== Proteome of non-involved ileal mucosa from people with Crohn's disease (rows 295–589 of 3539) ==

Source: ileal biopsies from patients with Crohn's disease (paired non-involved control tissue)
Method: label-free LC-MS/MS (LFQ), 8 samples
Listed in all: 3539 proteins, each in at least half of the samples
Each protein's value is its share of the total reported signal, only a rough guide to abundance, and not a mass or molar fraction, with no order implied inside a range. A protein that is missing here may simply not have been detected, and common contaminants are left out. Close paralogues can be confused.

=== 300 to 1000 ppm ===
ACADS [P16219]
ACO1 [P21399]
ACTR2 [P61160]
ACY1 [Q03154]
ADIRF [Q15847]
AGR3 [Q8TD06]
AHCY [P23526]
AK2 [P54819]
AKR7A3 [O95154]
ALDH9A1 [P49189]
ANXA11 [P50995]
APOC3 [P02656]
ARCN1 [P48444]
ARF5 [P84085]
ARHGDIB [P52566]
ARPC1B [O15143]
ARPC2 [O15144]
ASS1 [P00966]
ATP5F1C [P36542]
ATP5PD [O75947]
ATP5PF [P18859]
ATP5PO [P48047]
BCAP31 [P51572]
BLVRB [P30043]
C1QBP [Q07021]
C4A [P0C0L4]
CAND1 [Q86VP6]
CAPN1 [P07384]
CAPZA1 [P52907]
CAPZA2 [P47755]
CASP1 [P29466]
CAVIN1 [Q6NZI2]
CCT2 [P78371]
CCT3 [P49368]
CCT4 [P50991]
CCT5 [P48643]
CCT6A [P40227]
CCT7 [Q99832]
CKAP4 [Q07065]
CMPK1 [P30085]
CNN1 [P51911]
COL1A2 [P08123]
COPA [P53621]
COPB1 [P53618]
COPB2 [P35606]
COPG1 [Q9Y678]
CORO1A [P31146]
COTL1 [Q14019]
COX7A2 [P14406]
CP [P00450]
CPT1A [P50416]
CS [O75390]
CSTB [P04080]
CTNNB1 [P35222]
CYCS [P99999]
DDAH1 [O94760]
DDC [P20711]
DDOST [P39656]
DDX39B [Q13838]
DECR1 [Q16698]
DLST [P36957]
DPP4 [P27487]
EEF1D [P29692]
EEF1G [P26641]
EFHD2 [Q96C19]
EIF4A1 [P60842]
EML4 [Q9HC35]
EPB41L2 [O43491]
EPB41L3 [Q9Y2J2]
EPPK1 [P58107]
EPRS1 [P07814]
ERAP1 [Q9NZ08]
ERP29 [P30040]
ERP44 [Q9BS26]
ETFA [P13804]
FASN [P49327]
FHL1 [Q13642]
GC [P02774]
GMDS [O60547]
GNA11 [P29992]
GNAI2 [P04899]
GOT2 [P00505]
GSR [P00390]
GSTK1 [Q9Y2Q3]
HDGF [P51858]
HDLBP [Q00341]
HEBP1 [Q9NRV9]
HLA-A [P04439]
HLA-DRA [P01903]
HMGB2 [P26583]
HNRNPD [Q14103]
HNRNPH1 [P31943]
HNRNPL [P14866]
HNRNPM [P52272]
HSD17B11 [Q8NBQ5]
HSPB1 [P04792]
IDH3A [P50213]
IGHG3 [P01860]
IGKC [P01834]
ILF3 [Q12906]
IMMT [Q16891]
ITGB1 [P05556]
LASP1 [Q14847]
LDHB [P07195]
LMAN1 [P49257]
LPP [Q93052]
LRPPRC [P42704]
LTA4H [P09960]
LTF [P02788]
LUM [P51884]
LYZ [P61626]
MACROH2A1 [O75367]
MAP4 [P27816]
ME2 [P23368]
MISP [Q8IVT2]
MME [P08473]
MPO [P05164]
MPST [P25325]
MTHFD1 [P11586]
MYO1C [O00159]
MYO1D [O94832]
MYO6 [Q9UM54]
NAMPT [P43490]
NDRG1 [Q92597]
NDUFS1 [P28331]
NMES1 [Q9C002]
NUMA1 [Q14980]
OGDH [Q02218]
OGN [P20774]
ORM1 [P02763]
OTC [P00480]
PA2G4 [Q9UQ80]
PABPC1/PABPC3 [P11940]
PARK7 [Q99497]
PFKL [P17858]
PGM1 [P36871]
PHB1 [P35232]
PLCB3 [Q01970]
PPA1 [Q15181]
PPP1CA [P62136]
PPP2R1A [P30153]
PRDX6 [P30041]
PRG2 [P13727]
PRG3 [Q9Y2Y8]
PSAP [P07602]
PSMA5 [P28066]
PSMA6 [P60900]
PSMA7 [O14818]
PSMB1 [P20618]
PTGR1 [Q14914]
RAB11B/RAB11A [Q15907]
RAB2A [P61019]
RAB7A [P51149]
RACK1 [P63244]
REG1A [P05451]
REG4 [Q9BYZ8]
RHOA [P61586]
RNASE3 [P12724]
RNH1 [P13489]
RPL12 [P30050]
RPL14 [P50914]
RPL18 [Q07020]
RPL23A [P62750]
RPL27 [P61353]
RPL3 [P39023]
RPL6 [Q02878]
RPLP0/RPLP0P6 [P05388]
RPN2 [P04844]
RPS14 [P62263]
RPS2 [P15880]
RPS25 [P62851]
RPS28 [P62857]
RPS4X [P62701]
RPS6 [P62753]
RPS9 [P46781]
RPSA [P08865]
RTCB [Q9Y3I0]
S100A10 [P60903]
SAMHD1 [Q9Y3Z3]
SCIN [Q9Y6U3]
SCP2 [P22307]
SDHB [P21912]
SEPTIN2 [Q15019]
SEPTIN7 [Q16181]
SEPTIN9 [Q9UHD8]
SLC25A3 [Q00325]
SLC25A5 [P05141]
SLC5A1 [P13866]
SND1 [Q7KZF4]
SOD2 [P04179]
SQOR [Q9Y6N5]
SRI [P30626]
SRSF1 [Q07955]
ST13/ST13P4/ST13P5 [P50502]
STIP1 [P31948]
SUCLG1 [P53597]
SULT1B1 [O43704]
SYNCRIP [O60506]
TALDO1 [P37837]
TCP1 [P17987]
TMPO [P42167]
TMSB4X [P62328]
TPD52 [P55327]
TPM4 [P67936]
TPSAB1/TPSB2 [Q15661]
TRIM5 [Q9C035]
TTR [P02766]
TUBA4A [P68366]
TUBB [P07437]
TYMP [P19971]
UGDH [O60701]
UQCRFS1/UQCRFS1P1 [P47985]
USO1 [O60763]
VDAC2 [P45880]
VPS35 [Q96QK1]
WARS1 [P23381]
YWHAG [P61981]
YWHAH [Q04917]
ZZEF1 [O43149]

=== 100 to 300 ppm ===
ACADM [P11310]
ACE [P12821]
ACOX1 [Q15067]
AHSG [P02765]
ALDH18A1 [P54886]
ALDH3A2 [P51648]
ALDH6A1 [Q02252]
ALDOC [P09972]
ANP32A [P39687]
AP1B1 [Q10567]
ATIC [P31939]
ATP5F1D [P30049]
CAPG [P40121]
CAPNS1 [P04632]
CAST [P20810]
CAV1 [Q03135]
CDC42 [P60953]
CDH1 [P12830]
CFH [P08603]
CLC [Q05315]
COX6B1 [P14854]
CPT2 [P23786]
CTSZ [Q9UBR2]
CYB5R3 [P00387]
CYC1 [P08574]
DARS1 [P14868]
DDX1 [Q92499]
DHRS11 [Q6UWP2]
DSG2 [Q14126]
ECH1 [Q13011]
EEF1B2 [P24534]
EHD2 [Q9NZN4]
GOT1 [P17174]
HIBCH [Q6NVY1]
HLA-DRB1 [P01911]
HMGCS2 [P54868]
HNRNPF [P52597]
HNRNPUL2 [Q1KMD3]
HP1BP3 [Q5SSJ5]
HSPA4 [P34932]
ITGB4 [P16144]
ITLN1 [Q8WWA0]
LCT [P09848]
MLEC [Q14165]
MYL9 [P24844]
MYLK [Q15746]
NARS1 [O43776]
NPEPPS [P55786]
PAPSS2 [O95340]
PARP1 [P09874]
PBLD [P30039]
PDXDC1 [Q6P996]
PNP [P00491]
POLD4 [Q9HCU8]
PPA2 [Q9H2U2]
QARS1 [P47897]
RPL10A [P62906]
RPL17 [P18621]
RPL22 [P35268]
RPL5 [P46777]
RPL8 [P62917]
RPS18 [P62269]
RPS19 [P39019]
RPS20 [P60866]
RPS27L [Q71UM5]
SEC22B [O75396]
SEC31A [O94979]
SERPINA3 [P01011]
SERPINB5 [P36952]
SERPINC1 [P01008]
SLC25A24 [Q6NUK1]
SUB1 [P53999]
SULT1A1 [P50225]
SYNM [O15061]
UGGT1 [Q9NYU2]
YBX1 [P67809]